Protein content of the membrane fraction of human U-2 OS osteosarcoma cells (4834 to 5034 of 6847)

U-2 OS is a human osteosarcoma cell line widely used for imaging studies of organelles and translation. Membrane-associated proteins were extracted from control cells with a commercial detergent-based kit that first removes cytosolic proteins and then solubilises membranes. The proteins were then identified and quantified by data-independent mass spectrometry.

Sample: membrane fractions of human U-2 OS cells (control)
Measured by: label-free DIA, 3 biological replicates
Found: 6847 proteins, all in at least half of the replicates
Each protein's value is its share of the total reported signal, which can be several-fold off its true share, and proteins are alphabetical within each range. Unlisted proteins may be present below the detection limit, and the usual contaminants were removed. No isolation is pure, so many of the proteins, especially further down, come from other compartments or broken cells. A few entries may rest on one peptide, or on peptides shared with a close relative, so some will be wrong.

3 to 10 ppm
Transporter (A0AAG2SWV4); Kynurenine/alpha-aminoadipate aminotransferase, mitochondrial (AADAT): usual location: mitochondrion; (Lyso)-N-acylphosphatidylethanolamine lipase (ABHD4); Actin-related protein 6 (ACTR6): usual location: cytoplasm and cytoskeleton; Adiponectin receptor protein 2 (ADIPOR2): usual location: cell membrane; RNA demethylase ALKBH5 (ALKBH5): usual location: nucleus; Anaphase-promoting complex subunit 5 (ANAPC5): usual location: nucleus and cytoplasm; DNA dC->dU-editing enzyme APOBEC-3F (APOBEC3F): usual location: cytoplasm and p-body; DNA dC->dU-editing enzyme APOBEC-3H (APOBEC3H): usual location: cytoplasm and nucleus; Brefeldin A-inhibited guanine nucleotide-exchange protein 1 (ARFGEF1): usual location: cytoplasm and perinuclear region; Rho GTPase-activating protein 29 (ARHGAP29); Rho guanine nucleotide exchange factor 1 (ARHGEF1): usual location: cytoplasm and membrane; ADP-ribosylation factor-like protein 5A (ARL5A); B-cell lymphoma/leukemia 10 (BCL10): usual location: cytoplasm and perinuclear region; Bcl-2-like protein 11 (BCL2L11): usual location: endomembrane system and mitochondrion; Bridging integrator 2 (BIN2): usual location: cytoplasm and cell projection; Bone morphogenetic protein 5 (BMP5): usual location: secreted; Biorientation of chromosomes in cell division protein 1-like 1 (BOD1L1): usual location: chromosome; BolA-like protein 2 (BOLA2): usual location: cytoplasm and nucleus; BSD domain-containing protein 1 (BSDC1); Protein C10 (C12orf57): usual location: cytoplasm; Protein Njmu-R1 (C17orf75): usual location: Golgi and cytoplasmic vesicle; C2 domain-containing protein 2 (C2CD2): usual location: membrane; Uncharacterized protein C6orf47 (C6orf47); Coiled-coil domain-containing protein 85C (CCDC85C): usual location: cell junction and tight junction; Coiled-coil domain-containing protein 93 (CCDC93): usual location: early endosome.
Cerebral cavernous malformations 2 protein (CCM2): usual location: cytoplasm; Centrosomal protein of 170 kDa (CEP170): usual location: cytoplasm and cytoskeleton; Centrosomal protein of 97 kDa (CEP97): usual location: cytoplasm and cytoskeleton; Charged multivesicular body protein 1b (CHMP1B): usual location: cytoplasm and cytosol; Carbohydrate sulfotransferase 3 (CHST3): usual location: Golgi; Inhibitor of nuclear factor kappa-B kinase subunit alpha (CHUK): usual location: cytoplasm and nucleus; CAP-Gly domain-containing linker protein 1 (CLIP1): usual location: cytoplasm and cytoskeleton; Calmin (CLMN): usual location: membrane; Polyribonucleotide 5'-hydroxyl-kinase Clp1 (CLP1): usual location: nucleus; N-acylneuraminate cytidylyltransferase (CMAS): usual location: nucleus; COMM domain-containing protein 10 (COMMD10): usual location: cytoplasm and nucleus; Cancer/testis antigen family 45 member A6 (CT45A6/CT45A5/CT45A10/…); CBP80/20-dependent translation initiation factor (CTIF): usual location: cytoplasm and perinuclear region; CTTNBP2 N-terminal-like protein (CTTNBP2NL): usual location: cell projection and lamellipodium; Spliceosome-associated protein CWC27 homolog (CWC27): usual location: nucleus; Transmembrane reductase CYB561D2 (CYB561D2): usual location: endoplasmic reticulum and cytoplasmic vesicle membrane; m7GpppN-mRNA hydrolase (DCP2): usual location: cytoplasm and p-body; N(G),N(G)-dimethylarginine dimethylaminohydrolase 1 (DDAH1); Probable ATP-dependent RNA helicase DDX41 (DDX41): usual location: nucleus and cytoplasm; Peroxisomal 2,4-dienoyl-CoA reductase [(3E)-enoyl-CoA-producing] (DECR2): usual location: peroxisome; ATP-dependent RNA helicase DHX33 (DHX33): usual location: nucleus and nucleolus; DnaJ homolog subfamily C member 14 (DNAJC14): usual location: endoplasmic reticulum; Dihydropyrimidinase-related protein 4 (DPYSL4): usual location: cytoplasm; Transcription factor E2F4 (E2F4): usual location: nucleus; EF-hand calcium-binding domain-containing protein 14 (EFCAB14); Translation initiation factor eIF2B subunit delta (EIF2B4): usual location: cytoplasm and cytosol.
BRCA2-interacting transcriptional repressor EMSY (EMSY): usual location: nucleus; Gamma-enolase (ENO2): usual location: cytoplasm and cell membrane; Protein phosphatase EYA3 (EYA3): usual location: cytoplasm and nucleus; Protein FAM237A (FAM237A): usual location: secreted; Protein FAM76B (FAM76B): usual location: nucleus; Protein FAM83D (FAM83D): usual location: cytoplasm and cytoskeleton; FHF complex subunit HOOK-interacting protein 2B (FHIP2B); GRB2-associated-binding protein 3 (GAB3); GA-binding protein alpha chain (GABPA): usual location: nucleus; UDP-glucose 4-epimerase (GALE); GAS2-like protein 1 (GAS2L1): usual location: cytoplasm and cytoskeleton; Grancalcin (GCA): usual location: cytoplasm and cytoplasmic granule membrane; Glycerate kinase (GLYCTK): usual location: cytoplasm and mitochondrion; Glucosamine-6-phosphate deaminase 1 (GNPDA1): usual location: cytoplasm; Golgin subfamily A member 1 (GOLGA1): usual location: Golgi and cytoplasmic vesicle; Protein Aster-A (GRAMD1A): usual location: endoplasmic reticulum and cell membrane; Transcription initiation factor IIE subunit beta (GTF2E2): usual location: nucleus; Glucoside xylosyltransferase 2 (GXYLT2): usual location: membrane; Glycogenin-1 (GYG1): usual location: cytoplasm and nucleus; Hepatitis A virus cellular receptor 2 (HAVCR2): usual location: cell membrane and cell junction; Haloacid dehalogenase-like hydrolase domain-containing protein 2 (HDHD2); Putative HLA class I histocompatibility antigen, alpha chain H (HLA-H): usual location: cell membrane; High mobility group protein 20A (HMG20A): usual location: nucleus; High mobility group protein B2 (HMGB2): usual location: nucleus and chromosome; Putative heat shock protein HSP 90-alpha A4 (HSP90AA4P): usual location: cytoplasm; Phosphatidylinositide phosphatase SAC2 (INPP5F): usual location: membrane and clathrin-coated pit.
Interleukin-1 receptor-associated kinase 1 (IRAK1): usual location: cytoplasm and nucleus; Integrin alpha-4 (ITGA4): usual location: membrane; Integrin alpha-7 (ITGA7): usual location: membrane; Inositol 1,4,5-trisphosphate-gated calcium channel ITPR1 (ITPR1): usual location: endoplasmic reticulum and cytoplasmic vesicle; BTB/POZ domain-containing protein KCTD3 (KCTD3): usual location: cell membrane; BTB/POZ domain-containing protein KCTD6 (KCTD6): usual location: cytoplasm and myofibril; Kinesin-like protein KIF11 (KIF11): usual location: cytoplasm and cytoskeleton; Kinesin-like protein KIF14 (KIF14): usual location: nucleus and cytoplasm; Kallikrein-6 (KLK6): usual location: secreted and nucleus; Kinase suppressor of Ras 1 (KSR1): usual location: cytoplasm and membrane; Layilin (LAYN): usual location: membrane; Leptin receptor overlapping transcript-like 1 (LEPROTL1): usual location: membrane; Protein lin-7 homolog A (LIN7A): usual location: cell membrane and basolateral cell membrane; Mucosa-associated lymphoid tissue lymphoma translocation protein 1 (MALT1): usual location: cytoplasm and perinuclear region; Dual specificity mitogen-activated protein kinase kinase 2 (MAP2K2): usual location: cytoplasm and membrane; Mitogen-activated protein kinase kinase kinase kinase 3 (MAP4K3); MARVEL domain-containing protein 2 (MARVELD2): usual location: cell membrane and cell junction; Mediator of DNA damage checkpoint protein 1 (MDC1): usual location: nucleus and chromosome; Mediator of RNA polymerase II transcription subunit 11 (MED11): usual location: nucleus; Mediator of RNA polymerase II transcription subunit 17 (MED17): usual location: nucleus; Mediator of RNA polymerase II transcription subunit 21 (MED21): usual location: nucleus; Mediator of RNA polymerase II transcription subunit 30 (MED30): usual location: nucleus; NBPF family member NBPF11 (NBPF11): usual location: cytoplasm; Non-structural maintenance of chromosomes element 3 homolog (NSMCE3): usual location: cytoplasm and nucleus; Bis(5'-nucleosyl)-tetraphosphatase [asymmetrical] (NUDT2); Nuclear pore membrane glycoprotein 210 (NUP210): usual location: nucleus and nuclear pore complex.
Nuclear valosin-containing protein-like (NVL): usual location: nucleus and nucleoplasm; Olfactomedin-like protein 3 (OLFML3): usual location: secreted; Oxysterol-binding protein-related protein 6 (OSBPL6): usual location: cytoplasm and cytosol; Esterase OVCA2 (OVCA2); Serine/threonine-protein kinase PAK 2 (PAK2): usual location: cytoplasm and nucleus; Partitioning defective 6 homolog gamma (PARD6G): usual location: cytoplasm and cell membrane; Protein PAXX (PAXX): usual location: nucleus and chromosome; Pterin-4-alpha-carbinolamine dehydratase 2 (PCBD2); Pericentriolar material 1 protein (PCM1): usual location: cytoplasm and cytoskeleton; Plasmanylethanolamine desaturase 1 (PEDS1): usual location: endoplasmic reticulum; p53 apoptosis effector related to PMP-22 (PERP): usual location: cell junction and desmosome; Polyhomeotic-like protein 1 (PHC1): usual location: nucleus; 14 kDa phosphohistidine phosphatase (PHPT1): usual location: cytoplasm; E3 SUMO-protein ligase PIAS1 (PIAS1): usual location: nucleus and pml body; GPI ethanolamine phosphate transferase 1 (PIGN): usual location: endoplasmic reticulum; 1-phosphatidylinositol 4,5-bisphosphate phosphodiesterase eta-2 (PLCH2): usual location: cytoplasm and cell membrane; Phospholipid phosphatase 2 (PLPP2): usual location: membrane and cell membrane; Phospholipid scramblase 4 (PLSCR4): usual location: cell membrane and nucleus; DNA polymerase alpha subunit B (POLA2): usual location: nucleus; DNA-directed RNA polymerase I subunit RPA49 (POLR1E): usual location: nucleus and nucleolus; Ribonuclease P protein subunit p29 (POP4): usual location: nucleus and nucleolus; Amidophosphoribosyltransferase (PPAT); Phosphopantothenate--cysteine ligase (PPCS); Ribose-phosphate pyrophosphokinase 2 (PRPS2); Proline-rich protein 11 (PRR11): usual location: cytoplasm and nucleus; 26S proteasome non-ATPase regulatory subunit 10 (PSMD10): usual location: cytoplasm and nucleus.
Pentatricopeptide repeat-containing protein 2, mitochondrial (PTCD2): usual location: mitochondrion; Queuosine 5'-phosphate N-glycosylase/hydrolase (QNG1); Rab3 GTPase-activating protein catalytic subunit (RAB3GAP1): usual location: cytoplasm and endoplasmic reticulum; Ras-related protein Rab-7b (RAB7B): usual location: late endosome and lysosome; Rap1 GTPase-GDP dissociation stimulator 1 (RAP1GDS1): usual location: cytoplasm and cytosol; Ras GTPase-activating protein 4 (RASA4): usual location: cytoplasm and cytosol; RNA-binding protein 4 (RBM4): usual location: nucleus and nucleolus; REST corepressor 3 (RCOR3): usual location: nucleus; ATP-dependent DNA helicase Q4 (RECQL4): usual location: cytoplasm and nucleus; RANBP2-like and GRIP domain-containing protein 5/6 (RGPD5): usual location: cytoplasm; Rhomboid-related protein 4 (RHBDD1): usual location: endoplasmic reticulum and mitochondrion; Inactive rhomboid protein 2 (RHBDF2): usual location: endoplasmic reticulum and cell membrane; Ribosomal oxygenase 2 (RIOX2): usual location: nucleus and nucleolus; Ribonuclease H1 (RNASEH1): usual location: cytoplasm; RING finger protein 145 (RNF145): usual location: endoplasmic reticulum; mRNA-capping enzyme (RNGTT): usual location: nucleus; Ribulose-phosphate 3-epimerase (RPE); Ribonuclease P protein subunit p38 (RPP38): usual location: nucleus and nucleolus; Lysine-specific demethylase 9 (RSBN1): usual location: nucleus; Protein S100-A1 (S100A1): usual location: cytoplasm and sarcoplasmic reticulum; Protein SCAF11 (SCAF11): usual location: nucleus; Ethanolaminephosphotransferase 1 (SELENOI): usual location: endoplasmic reticulum; Serpin B6 (SERPINB6): usual location: cytoplasm; Sialin (SLC17A5): usual location: basolateral cell membrane and cytoplasmic vesicle; Solute carrier family 25 member 33 (SLC25A33): usual location: mitochondrion; Equilibrative nucleoside transporter 3 (SLC29A3): usual location: lysosome and late endosome membrane.
Solute carrier family 2, facilitated glucose transporter member 4 (SLC2A4): usual location: cell membrane and endomembrane system; Nucleotide sugar transporter SLC35D2 (SLC35D2): usual location: Golgi; Sodium/calcium exchanger 1 (SLC8A1): usual location: cell membrane; Serine/threonine-protein kinase SMG1 (SMG1): usual location: nucleus and cytoplasm; Single-strand selective monofunctional uracil DNA glycosylase (SMUG1): usual location: nucleus; Synaptosomal-associated protein 25 (SNAP25): usual location: cytoplasm and perinuclear region; Synaptosomal-associated protein 47 (SNAP47): usual location: endomembrane system and cytoplasm; Sorting nexin-14 (SNX14): usual location: lysosome and late endosome membrane; Sperm-associated antigen 5 (SPAG5): usual location: cytoplasm and cytoskeleton; C-Jun-amino-terminal kinase-interacting protein 4 (SPAG9): usual location: cytoplasm and perinuclear region; Spindlin interactor and repressor of chromatin-binding protein (SPINDOC): usual location: nucleus and chromosome; Protein SPT2 homolog (SPTY2D1): usual location: nucleus and nucleolus; Steroid receptor RNA activator 1 (SRA1): usual location: nucleus and cytoplasm; Scavenger receptor cysteine-rich domain-containing group B protein (SSC4D): usual location: secreted; StAR-related lipid transfer protein 7, mitochondrial (STARD7): usual location: mitochondrion; Serine/threonine-protein kinase 26 (STK26): usual location: cytoplasm and Golgi; Spermatid perinuclear RNA-binding protein (STRBP): usual location: cytoplasm; Rho GTPase-activating protein SYDE1 (SYDE1); TBC1 domain family member 2A (TBC1D2): usual location: cytoplasm and cytoplasmic vesicle; TBC1 domain family member 25 (TBC1D25): usual location: cytoplasm and cytoplasmic vesicle; Dynein regulatory complex subunit 5 (TCTE1): usual location: cell projection and cilium; Peroxynitrite isomerase THAP4 (THAP4): usual location: cytoplasm and nucleus; Transmembrane and coiled-coil domain-containing protein 3 (TMCO3): usual location: membrane; Transmembrane protein 14A (TMEM14A): usual location: mitochondrion and endoplasmic reticulum; Transmembrane protein 168 (TMEM168): usual location: nucleus; Trafficking protein particle complex subunit 12 (TRAPPC12): usual location: endoplasmic reticulum and nucleus.
Triggering receptor expressed on myeloid cells 1 (TREM1): usual location: cell membrane and secreted; Three-prime repair exonuclease 1 (TREX1): usual location: nucleus and cytoplasm; Zinc finger transcription factor Trps1 (TRPS1): usual location: nucleus; Transient receptor potential cation channel subfamily V member 4 (TRPV4): usual location: cell membrane and apical cell membrane; Gamma-tubulin complex component 3 (TUBGCP3): usual location: cytoplasm and cytoskeleton; Ubiquitin-like protein 3 (UBL3): usual location: cell membrane; Ubiquitin carboxyl-terminal hydrolase 48 (USP48): usual location: cytoplasm and nucleus; Tubulinyl-Tyr carboxypeptidase 2 (VASH2): usual location: cytoplasm and secreted; Vacuolar protein sorting-associated protein 11 homolog (VPS11): usual location: endosome and late endosome membrane; Intermembrane lipid transfer protein VPS13B (VPS13B): usual location: recycling endosome membrane and cytoplasmic vesicle; WW domain-containing adapter protein with coiled-coil (WAC): usual location: nucleus; Putative WAS protein family homolog 4 (WASH4P): usual location: early endosome membrane and recycling endosome membrane; WD repeat and FYVE domain-containing protein 3 (WDFY3): usual location: nucleus and cytoplasm; WD repeat-containing protein 44 (WDR44): usual location: cytoplasm and cytosol; GATOR2 complex protein WDR59 (WDR59): usual location: lysosome; WD repeat-containing protein 89 (WDR89); Zinc finger E-box-binding homeobox 1 (ZEB1): usual location: nucleus; Zinc finger protein 318 (ZNF318): usual location: nucleus; Zinc finger protein 592 (ZNF592): usual location: nucleus.